Danio rerio si:ch211-133n4.9 (Endonuclease domain-containing 1 protein)

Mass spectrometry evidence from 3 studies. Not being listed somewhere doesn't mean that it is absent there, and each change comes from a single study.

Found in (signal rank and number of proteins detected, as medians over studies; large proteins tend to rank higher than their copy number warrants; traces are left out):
- atrium  #1800 of 5300 (1 study)
- ventricle  #2600 of 5000 (1 study)
- liver  #2800 of 5200 (1 study)
- embryo  #2600 of 3800 (1 study)